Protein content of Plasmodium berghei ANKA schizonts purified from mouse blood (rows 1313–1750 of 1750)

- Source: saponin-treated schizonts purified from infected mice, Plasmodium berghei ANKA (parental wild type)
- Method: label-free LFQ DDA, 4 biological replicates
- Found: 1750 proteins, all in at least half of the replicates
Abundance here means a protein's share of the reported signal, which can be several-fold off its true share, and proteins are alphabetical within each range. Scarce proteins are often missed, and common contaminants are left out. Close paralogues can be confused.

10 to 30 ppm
- NifU NifU-like scaffold protein
- PBANKA_0107300 T-complex protein 1 subunit zeta, putative
- PBANKA_0112000 Syntaxin-binding protein, putative
- PBANKA_0201000 Fam-b protein
- PBANKA_0205400 Proteasome subunit beta
- PBANKA_0207900 Uncharacterized protein
- PBANKA_0208800 Ubiquitin carboxyl-terminal hydrolase 1, putative
- PBANKA_0213200 Allantoicase domain-containing protein
- PBANKA_0303600 26S proteasome regulatory subunit RPN1, putative
- PBANKA_0306200 Patatin-like phospholipase, putative
- PBANKA_0307100 Uncharacterized protein
- PBANKA_0308800 GDP-fructose:GMP antiporter, putative
- PBANKA_0309900 Uncharacterized protein
- PBANKA_0312400 DNA-directed RNA polymerase subunit beta
- PBANKA_0314300 Uncharacterized protein
- PBANKA_0317141 Fam-a protein
- PBANKA_0401100 non-specific serine/threonine protein kinase
- PBANKA_0401400 RNA-binding protein, putative
- PBANKA_0404700 Glutaredoxin-1
- PBANKA_0410300 26S proteasome regulatory subunit RPN12, putative
- PBANKA_0410800 Ubiquitin-protein ligase, putative
- PBANKA_0411500 Uncharacterized protein
- PBANKA_0417300 AP-4 complex subunit epsilon, putative
- PBANKA_0500200 BIR protein
- PBANKA_0506000 Schizont egress antigen-1
- PBANKA_0508700 Uncharacterized protein
- PBANKA_0509000 Exported protein 3, putative
- PBANKA_0509300 Glutamine--fructose-6-phosphate aminotransferase [isomerizing]
- PBANKA_0510100 Uncharacterized protein
- PBANKA_0510200 Uncharacterized protein
- PBANKA_0511200 U3 small nucleolar ribonucleoprotein protein MPP10, putative
- PBANKA_0514200.1-p1
- PBANKA_0515300 DNA endonuclease activator Ctp1 C-terminal domain-containing protein
- PBANKA_0519000 S-antigen, putative
- PBANKA_0602600 Holocytochrome c-type synthase
- PBANKA_0604000 Uncharacterized protein
- PBANKA_0607400 Protein phosphatase PPM11, putative
- PBANKA_0610100 Lysine-specific histone demethylase 1, putative
- PBANKA_0613000 Uncharacterized protein
- PBANKA_0613200 DNA polymerase
- PBANKA_0616700 non-specific serine/threonine protein kinase
- PBANKA_0621400 RNA-binding protein, putative
- PBANKA_0623000 Plasmodium RESA N-terminal domain-containing protein
- PBANKA_0700521 Fam-a protein
- PBANKA_0705300 SAYSvFN domain-containing protein, putative
- PBANKA_0708000 Protein transport protein SEC23
- PBANKA_0710900 U6 snRNA-associated Sm-like protein LSm3, putative
- PBANKA_0715600 26S protease regulatory subunit 6B, putative
- PBANKA_0800900 WD repeat-containing protein
- PBANKA_0801200 Erythrocyte membrane-associated antigen, putative
- PBANKA_0803400 40S ribosomal protein S29, putative
- PBANKA_0803600 Importin-7, putative
- PBANKA_0804000 Ribosomal protein L37
- PBANKA_0804900 E3 ubiquitin-protein ligase CHIP
- PBANKA_0807000 DNA-directed RNA polymerase subunit
- PBANKA_0807300 Uncharacterized protein
- PBANKA_0808700 GTPase-activating protein, putative
- PBANKA_0809300 Peptide deformylase
- PBANKA_0809700 THH1/TOM1/TOM3 domain-containing protein
- PBANKA_0810000 Mitochondrial carrier protein, putative
- PBANKA_0810900 FHA domain protein, putative
- PBANKA_0811000 Small nuclear ribonucleoprotein Sm D3
- PBANKA_0811500 Uncharacterized protein
- PBANKA_0812000 DNA primase large subunit
- PBANKA_0818000 Merozoite organizing protein, putative
- PBANKA_0818500 DnaJ protein
- PBANKA_0824900 Patatin-like phospholipase, putative
- PBANKA_0825100 Heptatricopeptide repeat-containing protein, putative
- PBANKA_0825200 Thiamine pyrophosphokinase, putative
- PBANKA_0832800 Uncharacterized protein
- PBANKA_0833800 CSTF domain-containing protein, putative
- PBANKA_0902800 Uncharacterized protein
- PBANKA_0905700 DNA-directed RNA polymerases I and III subunit RPAC1, putative
- PBANKA_0913900 GPI inositol-deacylase
- PBANKA_0916200 T-complex protein 1 subunit alpha
- PBANKA_0919000 26S proteasome regulatory subunit RPN7, putative
- PBANKA_0919500 GPI-anchor transamidase, putative
- PBANKA_0919600 CCR4-NOT transcription complex subunit 2, putative
- PBANKA_0921900 WD repeat-containing protein, putative
- PBANKA_0923000 DNA-directed RNA polymerase
- PBANKA_0925000 RING zinc finger protein, putative
- PBANKA_0926800 Uncharacterized protein
- PBANKA_0927100 Uncharacterized protein
- PBANKA_0927700 DDRGK domain-containing protein, putative
- PBANKA_0928100 Phosphoglycerate mutase
- PBANKA_0928200 W2 domain-containing protein
- PBANKA_0929400 Myosin light chain B, putative
- PBANKA_0930600 Uncharacterized protein
- PBANKA_0934200 Ubiquitin domain-containing protein DSK2, putative
- PBANKA_0937100 Vacuolar protein sorting-associated protein 35
- PBANKA_0937200.1-p1
- PBANKA_0941400 non-specific serine/threonine protein kinase
- PBANKA_0944041 Reticulocyte binding protein, putative
- PBANKA_1001400 Pre-mRNA-splicing factor CLF1, putative
- PBANKA_1001600 SET domain protein, putative
- PBANKA_1011600 Chromatin assembly factor 1 P55 subunit, putative
- PBANKA_1014000 Glutamate dehydrogenase
- PBANKA_1018500 Nascent polypeptide-associated complex subunit beta
- PBANKA_1019600 Vacuolar protein sorting-associated protein 3, putative
- PBANKA_1021500 Copper transport protein
- PBANKA_1022200 DIX domain-containing protein, putative
- PBANKA_1024900 DNA replication licensing factor MCM2
- PBANKA_1026400 N-acyl-phosphatidylethanolamine-hydrolyzing phospholipase D, putative
- PBANKA_1027300 Btz domain-containing protein
- PBANKA_1028300 Serine/threonine-protein phosphatase
- PBANKA_1031400 Uncharacterized protein
- PBANKA_1031700 Ankyrin-repeat protein, putative
- PBANKA_1031900 protein-synthesizing GTPase
- PBANKA_1033300 Uncharacterized protein
- PBANKA_1036400 Ribosome biogenesis protein BOP1 homolog
- PBANKA_1039600 26S proteasome regulatory subunit RPN6, putative
- PBANKA_1101100 Uncharacterized protein
- PBANKA_1105200 BCNT-C domain-containing protein
- PBANKA_1107300 Nuclear protein localization protein 4, putative
- PBANKA_1111600 Prefoldin subunit 6, putative
- PBANKA_1112800 Apicomplexan specific coiled coil protein
- PBANKA_1115200 HTH OST-type domain-containing protein
- PBANKA_1115400 BolA-like protein, putative
- PBANKA_1115500 NLI interacting factor-like phosphatase
- PBANKA_1116200 Ras GTPAse, putative
- PBANKA_1118900 F-box domain-containing protein
- PBANKA_1120200 pyridoxal 5'-phosphate synthase (glutamine hydrolyzing)
- PBANKA_1122700 Tyrosine kinase-like protein, putative
- PBANKA_1124200 DNA polymerase 1, putative
- PBANKA_1125300 Uncharacterized protein
- PBANKA_1126100 Mitochondrial import inner membrane translocase subunit TIM22
- PBANKA_1126400 Transportin, putative
- PBANKA_1129900 Uncharacterized protein
- PBANKA_1134300 Patatin-like phospholipase, putative
- PBANKA_1134400 Sas10 domain-containing protein, putative
- PBANKA_1136100 Uncharacterized protein
- PBANKA_1136300 RNA-binding protein, putative
- PBANKA_1144000 26S proteasome regulatory subunit RPN11, putative
- PBANKA_1144600 Mitochondrial carrier protein, putative
- PBANKA_1145500 Uncharacterized protein
- PBANKA_1200091 Fam-a protein
- PBANKA_1201800 Uncharacterized protein
- PBANKA_1218200 T-complex protein 1 subunit epsilon
- PBANKA_1219900 Cg7 protein, putative
- PBANKA_1222900 26S proteasome regulatory subunit RPN10, putative
- PBANKA_1223100 Proteasome subunit alpha type-6, putative
- PBANKA_1225000 non-specific serine/threonine protein kinase
- PBANKA_1225600 Alpha/beta hydrolase, putative
- PBANKA_1228100 AP2 domain transcription factor, putative
- PBANKA_1230300 E3 ubiquitin-protein ligase listerin
- PBANKA_1230900 RAP protein, putative
- PBANKA_1231600 AP2 domain transcription factor AP2-O2
- PBANKA_1234300 CCR4 domain-containing protein 1, putative
- PBANKA_1234400 Zinc finger protein, putative
- PBANKA_1234700 Uncharacterized protein
- PBANKA_1238700 MerC domain-containing protein, putative
- PBANKA_1246400 BIR protein
- PBANKA_1302300 Metacaspase-2, putative
- PBANKA_1304700 Major facilitator superfamily domain-containing protein, putative
- PBANKA_1308000 Uncharacterized protein
- PBANKA_1310600 Heme detoxification protein, putative
- PBANKA_1310700 Glutaminyl-peptide cyclotransferase, putative
- PBANKA_1312100 Hpc2-related domain-containing protein
- PBANKA_1314500 Uncharacterized protein
- PBANKA_1316000 Derlin
- PBANKA_1317000 Yos1-like protein, putative
- PBANKA_1325000 40S ribosomal protein S28e, putative
- PBANKA_1326900 DNA polymerase alpha subunit B
- PBANKA_1329200 Dynein beta chain, putative
- PBANKA_1331700 Zinc finger protein, putative
- PBANKA_1335200 Pre-mRNA-splicing factor ISY1, putative
- PBANKA_1337100 Splicing factor 1, putative
- PBANKA_1337300 Uncharacterized protein
- PBANKA_1338000 Uncharacterized protein
- PBANKA_1339000 Vacuolar protein sorting-associated protein 52, putative
- PBANKA_1340200 U6 snRNA-associated Sm-like protein LSm6, putative
- PBANKA_1340700 Mitochondrial fission 1 protein
- PBANKA_1341500 RNA-binding protein, putative
- PBANKA_1348800 Origin recognition complex subunit 1
- PBANKA_1348900 Chaperone binding protein, putative
- PBANKA_1352200 Uncharacterized protein
- PBANKA_1356300 CDT1-like protein, putative
- PBANKA_1363400 Fam-a protein
- PBANKA_1364500 Uncharacterized protein
- PBANKA_1400800 Protein UIS3
- PBANKA_1401900 LisH domain-containing protein, putative
- PBANKA_1402100 Uncharacterized protein
- PBANKA_1404900 26S protease regulatory subunit 10B, putative
- PBANKA_1407800 U4/U6 small nuclear ribonucleoprotein PRP3, putative
- PBANKA_1408000 H/ACA ribonucleoprotein complex subunit
- PBANKA_1408300 Small ribosomal subunit protein mS41 SAM domain-containing protein
- PBANKA_1428100 histone acetyltransferase
- PBANKA_1429700 Translation initiation factor eIF2B subunit epsilon
- PBANKA_1431900 Glycerol-3-phosphate dehydrogenase [NAD(+)]
- PBANKA_1433800 Symplekin C-terminal domain-containing protein
- PBANKA_1434000 Phosphate translocator, putative
- PBANKA_1439800 Splicing factor 3B subunit 6, putative
- PBANKA_1441100 Haloacid dehalogenase-like hydrolase, putative
- PBANKA_1442500 Elongator complex protein 3, putative
- PBANKA_1444000 L-dopachrome isomerase
- PBANKA_1449200 Protein TOC75, putative
- PBANKA_1454000 DNA topoisomerase 2
- PBANKA_1454300 Vacuolar protein sorting-associated protein 16, putative
- PBANKA_1462400 Protein CutA, putative
- PBANKA_1463200 Vacuolar protein sorting-associated protein 26, putative
- PBANKA_API00206 Chaperone protein ClpM, putative
- RPB11 Probable DNA-directed RNA polymerase II subunit RPB11

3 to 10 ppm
- APE1 DNA-(apurinic or apyrimidinic site) endonuclease
- APN1 Apurinic-apyrimidinic endonuclease 1
- PBANKA_0001601 Fam-a protein
- PBANKA_0102200 E3 ubiquitin protein ligase
- PBANKA_0104800 Uncharacterized protein
- PBANKA_0108700 RNA-binding protein 25, putative
- PBANKA_0111200 Nucleolar GTP-binding protein 1
- PBANKA_0201340 Fam-c protein
- PBANKA_0205000 ELM2 domain-containing protein
- PBANKA_0210000 Vacuolar protein sorting-associated protein 51, putative
- PBANKA_0210600 Ubiquitin carboxyl-terminal hydrolase, putative
- PBANKA_0303300 Uncharacterized protein
- PBANKA_0303500 PH domain-containing protein, putative
- PBANKA_0307600 Syntaxin, putative
- PBANKA_0308600 asparagine--tRNA ligase
- PBANKA_0310100 Uncharacterized protein
- PBANKA_0312600 Palmitoyltransferase
- PBANKA_0401000 Pre-mRNA-splicing factor PRP46, putative
- PBANKA_0405300 40S ribosomal protein S23, putative
- PBANKA_0418400 Uncharacterized protein
- PBANKA_0500781 BIR protein
- PBANKA_0502200 26S proteasome regulatory subunit p55, putative
- PBANKA_0505800 Deoxyribose-phosphate aldolase, putative
- PBANKA_0507200 Uncharacterized protein
- PBANKA_0509400 ATP synthase mitochondrial F1 complex assembly factor 2, putative
- PBANKA_0513800 Heptatricopeptide repeat and RAP domain-containing protein, putative
- PBANKA_0513900 Origin recognition complex subunit 3 N-terminal domain-containing protein
- PBANKA_0514500 26S proteasome regulatory subunit RPN9, putative
- PBANKA_0517400 Pre-mRNA-splicing factor CEF1, putative
- PBANKA_0520600 Enhancer of rudimentary homolog
- PBANKA_0523800 Apical asparagine-rich protein AARP, putative
- PBANKA_0600051 BIR protein
- PBANKA_0601200 Dynein heavy chain, putative
- PBANKA_0601900 High mobility group protein B1, putative
- PBANKA_0606600 U3 small nucleolar RNA-associated protein 20 domain-containing protein
- PBANKA_0609300 GPI mannosyltransferase 1
- PBANKA_0612000 ATP-dependent Clp protease proteolytic subunit
- PBANKA_0615400 serine--tRNA ligase
- PBANKA_0617400 Trs120/TRAPPC9 first Ig-like domain-containing protein
- PBANKA_0618700 Uncharacterized protein
- PBANKA_0619200 Secreted ookinete protein, putative
- PBANKA_0620900 Uncharacterized protein
- PBANKA_0700541 BIR protein
- PBANKA_0701000.1-p1
- PBANKA_0702900 SET domain protein, putative
- PBANKA_0704500 HECT-type E3 ubiquitin transferase
- PBANKA_0706400 Uncharacterized protein
- PBANKA_0710400 RAP domain-containing protein
- PBANKA_0717500 Nuclear cap-binding protein subunit 2
- PBANKA_0717600 GTP:AMP phosphotransferase, putative
- PBANKA_0721500 Uncharacterized protein
- PBANKA_0801600 Uncharacterized protein
- PBANKA_0802500 Protein phosphatase PPM12, putative
- PBANKA_0803100 DNA helicase
- PBANKA_0803900 Uncharacterized protein
- PBANKA_0808000 non-specific serine/threonine protein kinase
- PBANKA_0811400 Uncharacterized protein
- PBANKA_0813900 26S proteasome regulatory subunit RPN8, putative
- PBANKA_0814300 NAD(+) kinase
- PBANKA_0814800 Uncharacterized protein
- PBANKA_0817400 Uncharacterized protein
- PBANKA_0822500 Tetratricopeptide repeat protein, putative
- PBANKA_0823900 DNA-directed RNA polymerase II subunit RPB3, putative
- PBANKA_0824100 NADPH--hemoprotein reductase
- PBANKA_0824700 Thioredoxin reductase
- PBANKA_0829800 Transcription initiation factor TFIID subunit 7, putative
- PBANKA_0829900 Uncharacterized protein
- PBANKA_0832600 Proteasome subunit beta type-6, putative
- PBANKA_0834100 Uncharacterized protein
- PBANKA_0835800 U2 small nuclear ribonucleoprotein B'', putative
- PBANKA_0910200 protein-serine/threonine phosphatase
- PBANKA_0912200 Signal recognition particle subunit SRP72, putative
- PBANKA_0917400 Armadillo repeat protein PF16
- PBANKA_0918800 rRNA (Cytosine-C(5))-methyltransferase, putative
- PBANKA_0923500 Ribosome biogenesis regulatory protein
- PBANKA_0928300 Protein transport protein SEC16, putative
- PBANKA_0939000 Mechanosensitive ion channel protein, putative
- PBANKA_0942100 Metabolite/drug transporter, putative
- PBANKA_0943900 BIR protein
- PBANKA_1000300 Uncharacterized protein
- PBANKA_1001300 Uncharacterized protein
- PBANKA_1001900 Uncharacterized protein
- PBANKA_1003400 Lysine decarboxylase, putative
- PBANKA_1004700 Methyltransferase, putative
- PBANKA_1008600 Uncharacterized protein
- PBANKA_1009100 Ataxin-2 like protein, putative
- PBANKA_1010800 CCR4-associated factor 16, putative
- PBANKA_1013600 PhIL1 interacting protein PIP2, putative
- PBANKA_1015800 Protein kinase
- PBANKA_1021000 Nrap protein domain-containing protein
- PBANKA_1022700 Protein GPR89, putative
- PBANKA_1024700 Ubiquitin fusion degradation protein 1, putative
- PBANKA_1028700 26S proteasome regulatory subunit RPN13, putative
- PBANKA_1029900 AAA family ATPase, putative
- PBANKA_1035600 ATP-dependent Clp protease regulatory subunit ClpC, putative
- PBANKA_1038900 Condensin complex subunit 1, putative
- PBANKA_1102400 RNA-editing substrate-binding complex 6 protein domain-containing protein
- PBANKA_1104300 Centrosomal protein CEP120, putative
- PBANKA_1104500 Transmembrane protein
- PBANKA_1105000 Uncharacterized protein
- PBANKA_1105100 DNA mismatch repair protein
- PBANKA_1105500 Mediator of RNA polymerase II transcription subunit 11, putative
- PBANKA_1109000 DNA-directed RNA polymerase subunit
- PBANKA_1112900 RSE1/DDB1/CPSF1 C-terminal domain-containing protein
- PBANKA_1113200 Mitochondrial import inner membrane translocase subunit TIM16, putative
- PBANKA_1113300 Deoxyribodipyrimidine photo-lyase
- PBANKA_1114500 Uncharacterized protein
- PBANKA_1114800 Uncharacterized protein
- PBANKA_1117300 Uncharacterized protein
- PBANKA_1119100 Splicing factor 3A subunit 2, putative
- PBANKA_1120300 mRNA-binding protein PUF3, putative
- PBANKA_1124500 Poly(A) polymerase
- PBANKA_1125200 CRAL/TRIO domain-containing protein, putative
- PBANKA_1126200 Protein DJ-1, putative
- PBANKA_1131200 60S ribosomal protein L7-2, putative
- PBANKA_1131800 Histone-lysine N-methyltransferase, putative
- PBANKA_1136900 E3 SUMO-protein ligase PIAS, putative
- PBANKA_1143000 U1 small nuclear ribonucleoprotein 70 kDa homolog, putative
- PBANKA_1145600 Uncharacterized protein
- PBANKA_1202100 Exonuclease 1
- PBANKA_1204700 Uncharacterized protein
- PBANKA_1206700 Protein GPR89, putative
- PBANKA_1207900 Protein phosphatase PPM10, putative
- PBANKA_1209000 Eukaryotic translation initiation factor 2 subunit beta, putative
- PBANKA_1212300 Translation initiation factor eIF2B subunit delta
- PBANKA_1214800 U4/U6.U5 tri-snRNP-associated protein 1, putative
- PBANKA_1215400 Rab-GAP TBC domain-containing protein
- PBANKA_1226500 Proteasome subunit beta
- PBANKA_1227200 Peptidyl-prolyl cis-trans isomerase, putative
- PBANKA_1227400 Serine/threonine-protein phosphatase
- PBANKA_1228700 Nucleolar protein 10, putative
- PBANKA_1234500 FoP domain-containing protein, putative
- PBANKA_1244700 Uncharacterized protein
- PBANKA_1300200 BIR protein
- PBANKA_1301400 Proteasome subunit alpha type-1, putative
- PBANKA_1302400 Cleavage and polyadenylation specificity factor subunit 3, putative
- PBANKA_1306800 Protein transport protein SEC7, putative
- PBANKA_1307500 Gamma-tubulin complex component, putative
- PBANKA_1314000 NADPH--cytochrome P450 reductase, putative
- PBANKA_1316400 U1 snRNP-associated protein, putative
- PBANKA_1321100 Uncharacterized protein
- PBANKA_1322700 RNA helicase
- PBANKA_1331000 Uncharacterized protein
- PBANKA_1331200 Rab GTPase activator, putative
- PBANKA_1332000 Splicing factor U2AF large subunit, putative
- PBANKA_1334000 Uncharacterized protein
- PBANKA_1334100 Proteasome subunit beta
- PBANKA_1335300 Protein transport protein YIP1, putative
- PBANKA_1339500 Uncharacterized protein
- PBANKA_1341600 Translation initiation factor eIF2B subunit gamma
- PBANKA_1343300 Proteasome subunit beta
- PBANKA_1345700 GPI transamidase subunit PIG-U, putative
- PBANKA_1347600.1-p1
- PBANKA_1351100 Exoribonuclease, putative
- PBANKA_1351200 Zinc finger protein, putative
- PBANKA_1351300 Transcription factor with AP2 domain(S)
- PBANKA_1351800 26S proteasome regulatory subunit RPN3, putative
- PBANKA_1352400 Uncharacterized protein
- PBANKA_1352600 Serine/threonine protein kinase, putative
- PBANKA_1355400 Tetratricopeptide repeat protein, putative
- PBANKA_1357300 Zinc finger protein, putative
- PBANKA_1362900 Lysine--tRNA ligase
- PBANKA_1402500 Condensin complex subunit 2
- PBANKA_1405800 ATP-dependent RNA helicase
- PBANKA_1408700 Uncharacterized protein
- PBANKA_1415400 Enhancer of polycomb-like protein
- PBANKA_1417200 Uncharacterized protein
- PBANKA_1429500 DNA-directed RNA polymerases I, II, and III subunit RPABC3
- PBANKA_1429600 proline--tRNA ligase
- PBANKA_1431000 Peptidyl-prolyl cis-trans isomerase
- PBANKA_1432400 Perforin-like protein 2
- PBANKA_1438700 Citrate/oxoglutarate carrier protein, putative
- PBANKA_1448200 RING-type E3 ubiquitin transferase
- PBANKA_1450500 Pre-mRNA-splicing factor SYF1, putative
- PBANKA_1451400 Protein-S-isoprenylcysteine O-methyltransferase
- PBANKA_1451700 Uncharacterized protein
- PBANKA_1451800 Uncharacterized protein
- PBANKA_1452800 Pre-mRNA-splicing factor CWC22, putative
- PBANKA_1454900 Uncharacterized protein
- PBANKA_1461700 Uncharacterized protein
- PBANKA_1464800 Uncharacterized protein
- PKG cGMP-dependent protein kinase
- pTKL Inactive protein tyrosine kinase pTKL
- SUB1 Subtilisin-like protease 1
- ZIPCO Putative metal ion transporter ZIPCO

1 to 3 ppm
- PBANKA_0102700 Uncharacterized protein
- PBANKA_0105300 WD repeat-containing protein
- PBANKA_0202500 P-loop containing nucleoside triphosphate hydrolase, putative
- PBANKA_0202900 General transcription factor TFIIB
- PBANKA_0211600 mTERF domain-containing protein, putative
- PBANKA_0214300 AP complex subunit beta
- PBANKA_0214700 Uncharacterized protein
- PBANKA_0216781 Fam-a protein
- PBANKA_0300300 BIR protein
- PBANKA_0306100 6-cysteine protein P230
- PBANKA_0415600 TFIIS N-terminal domain-containing protein
- PBANKA_0600900 Uncharacterized protein
- PBANKA_0620100 U3 small nucleolar RNA-associated protein 7, putative
- PBANKA_0712800 U4/U6.U5 small nuclear ribonucleoprotein, putative
- PBANKA_0713600 Uncharacterized protein
- PBANKA_0813100 Uncharacterized protein
- PBANKA_0813500 SAP domain-containing protein, putative
- PBANKA_0815900 BSD-domain protein, putative
- PBANKA_0820800 Regulator of chromosome condensation-PP1-interacting protein
- PBANKA_0821000 Chaperone, putative
- PBANKA_0822700 Ribosome production factor 1, putative
- PBANKA_0911600 Mitochondrial ribosomal protein S9, putative
- PBANKA_0931300 dipeptidyl-peptidase I
- PBANKA_0939300 Uncharacterized protein
- PBANKA_1012400 RNA methyltransferase, putative
- PBANKA_1023300 Cleavage and polyadenylation specificity factor subunit 4, putative
- PBANKA_1026200 Glutamate dehydrogenase
- PBANKA_1034000 Uncharacterized protein
- PBANKA_1118100.1-p1
- PBANKA_1134000 U3 small nucleolar RNA-associated protein 21, putative
- PBANKA_1211900 Phosphoinositide phospholipase C
- PBANKA_1215800 Uncharacterized protein
- PBANKA_1222800 tyrosine--tRNA ligase
- PBANKA_1229100 Pre-mRNA-splicing factor CWF7, putative
- PBANKA_1307400 Poly(A)-specific ribonuclease PARN, putative
- PBANKA_1311000 Transcription initiation factor IIF subunit alpha
- PBANKA_1311800 U3 small nucleolar RNA-associated protein 12, putative
- PBANKA_1315900 Aminomethyltransferase, putative
- PBANKA_1317900 Uncharacterized protein
- PBANKA_1353700 Nucleolar complex protein 2, putative
- PBANKA_1364400 Inner membrane complex protein 1f, putative
- PBANKA_1415000 Pre-mRNA-processing factor 40, putative
- PBANKA_1423200 AAA family ATPase, putative
- PBANKA_1426400 Mitochondrial carrier protein, putative
- PBANKA_1427800 separase
- PBANKA_1439300 WD repeat-containing protein, putative
- PBANKA_1449800 H(+)-exporting diphosphatase
- PBANKA_1452200 Periodic tryptophan protein 1, putative

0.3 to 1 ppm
- PBANKA_0507900 Uncharacterized protein
- PBANKA_0908800 Histone chaperone domain-containing protein
- PBANKA_1139600 Uncharacterized protein